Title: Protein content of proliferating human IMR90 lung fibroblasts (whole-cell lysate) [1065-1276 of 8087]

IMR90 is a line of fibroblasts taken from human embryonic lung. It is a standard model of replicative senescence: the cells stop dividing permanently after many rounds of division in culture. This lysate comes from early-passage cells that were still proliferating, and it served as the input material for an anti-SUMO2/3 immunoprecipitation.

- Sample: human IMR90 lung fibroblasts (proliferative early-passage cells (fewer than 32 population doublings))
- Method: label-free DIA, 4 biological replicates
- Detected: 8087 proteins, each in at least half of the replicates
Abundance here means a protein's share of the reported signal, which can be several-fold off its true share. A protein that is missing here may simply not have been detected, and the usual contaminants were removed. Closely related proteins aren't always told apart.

- CTHRC1	0.012%
- NCOR2	0.012%
- CTNND1	0.012%
- MOB1B	0.012%
- NCEH1	0.012%
- CSPG4	0.012%
- BLVRB	0.012%
- DBNL	0.012%
- ANO10	0.012%
- AIMP2	0.012%
- G3BP2	0.012%
- SNX18	0.012%
- MTCH2	0.012%
- SF3A1	0.012%
- SAFB2	0.012%
- PUF60	0.012%
- PSME2	0.012%
- SYT11	0.012%
- CDKAL1	0.012%
- SAP130	0.012%
- ITGA5	0.012%
- PEA15	0.012%
- VARS1	0.012%
- SEC24D	0.012%
- P3H1	0.012%
- ERGIC1	0.012%
- PSMD10	0.012%
- TMEM259	0.012%
- AP1G1	0.012%
- ARL8B	0.012%
- ASL	0.012%
- HACD3	0.012%
- ODF2	0.012%
- LARS1	0.012%
- EXOC2	0.012%
- LYRM7	0.012%
- PICALM	0.012%
- PPME1	0.012%
- AFAP1	0.012%
- AHSA1	0.012%
- PXN	0.012%
- ERP44	0.012%
- EIF1AX	0.012%
- CLCN5	0.012%
- SRSF9	0.012%
- TSN	0.012%
- LRRC47	0.012%
- AP3B1	0.012%
- FKBP1A	0.012%
- PARP1	0.012%
- ADK	0.012%
- DHX15	0.012%
- GBF1	0.012%
- CBX1	0.012%
- ACTL6A	0.012%
- THOP1	0.012%
- DTYMK	0.012%
- DIABLO	0.012%
- RBM8A	0.012%
- PPP1R12A	0.012%
- P3H2	0.012%
- PPP3CA	0.012%
- CTPS1	0.012%
- LYPLA2	0.012%
- SPCS2	0.012%
- H0YHG0 DnaJ homolog subfamily C member 14	0.012%
- YKT6	0.012%
- CRKL	0.012%
- ARRDC1	0.012%
- PTMS	0.012%
- BCLAF1	0.012%
- TOMM40	0.011%
- NMT1	0.011%
- SLC25A12	0.011%
- RHEB	0.011%
- CNRIP1	0.011%
- GBE1	0.011%
- SLC25A24	0.011%
- CENPF	0.011%
- HDAC2	0.011%
- EIF3M	0.011%
- SH3PXD2B	0.011%
- MCM7	0.011%
- CRIM1	0.011%
- RABEP2	0.011%
- SRPRA	0.011%
- EIF3J	0.011%
- SYNE1	0.011%
- CUX1	0.011%
- LPP	0.011%
- MCM6	0.011%
- WASHC4	0.011%
- PRMT5	0.011%
- TRIM25	0.011%
- COX6C	0.011%
- TOP2B	0.011%
- TARDBP	0.011%
- KRAS	0.011%
- STAT1	0.011%
- PTGES2	0.011%
- SFXN1	0.011%
- NUDT21	0.011%
- LRRC7	0.011%
- FAM114A1	0.011%
- CDK1	0.011%
- ARMC9	0.011%
- FKBP3	0.011%
- SNRNP200	0.011%
- TM9SF3	0.011%
- ATP5PD	0.011%
- RTRAF	0.011%
- TMEM30A	0.011%
- EPHX1	0.011%
- GPX7	0.011%
- YBX3	0.011%
- GYG1	0.011%
- FTL	0.011%
- CARM1	0.011%
- RSL1D1	0.011%
- GSS	0.011%
- ARMT1	0.011%
- SUPT16H	0.011%
- RAB35	0.011%
- BLVRA	0.011%
- CHORDC1	0.011%
- NOP56	0.011%
- PLPP3	0.011%
- SRPRB	0.011%
- FKBP9	0.011%
- SLC35B2	0.011%
- GLOD4	0.011%
- RBMS2	0.011%
- UTP14A	0.011%
- CPNE1	0.011%
- WDR77	0.011%
- STK39	0.011%
- ANXA7	0.011%
- NDUFS2	0.011%
- CRYZ	0.011%
- G6PC3	0.011%
- SOD2	0.011%
- DCTN1	0.011%
- ME1	0.011%
- TAX1BP3	0.011%
- IST1	0.011%
- ALDH7A1	0.011%
- DNMT1	0.011%
- NSF	0.011%
- COPS2	0.011%
- MAPK14	0.011%
- HSD17B10	0.011%
- PCMT1	0.01%
- NECAP2	0.01%
- CYFIP1	0.01%
- GNS	0.01%
- UBE2K	0.01%
- XPNPEP1	0.01%
- ECHS1	0.01%
- TUBA4A	0.01%
- CBX5	0.01%
- SF3A3	0.01%
- PDHA1	0.01%
- STIM1	0.01%
- TAB1	0.01%
- ABCF2	0.01%
- NAA10	0.01%
- SLC25A1	0.01%
- PSAP	0.01%
- PPM1G	0.01%
- GORASP2	0.01%
- PDLIM4	0.01%
- CRK	0.01%
- MSH2	0.01%
- C11orf58	0.01%
- PCYOX1	0.01%
- SPCS3	0.01%
- LBR	0.01%
- CNDP2	0.01%
- TRAPPC3	0.01%
- RHOG	0.01%
- GMPPA	0.01%
- PTGR1	0.01%
- XRN2	0.01%
- RRM2	0.01%
- GTF2I	0.01%
- CNP	0.01%
- COPS6	0.01%
- BLMH	0.01%
- UPF1	0.01%
- EIF5B	0.01%
- DES	0.01%
- MYLK	0.01%
- PALM2AKAP2	0.01%
- ASCC1	0.01%
- UBXN1	0.01%
- TMA7B/TMA7	0.01%
- MYO5A	0.01%
- NDUFS1	0.01%
- PFKM	0.0099%
- RPL37	0.0099%
- MESD	0.0099%
- FLII	0.0099%
- GOT1	0.0099%
- GMFB	0.0099%
- COPS5	0.0099%
- PTPA	0.0099%
- RAB21	0.0099%
- SNX2	0.0099%
- PLOD3	0.0098%
- TSG101	0.0098%
- NHSL3	0.0098%
- HSD17B4	0.0098%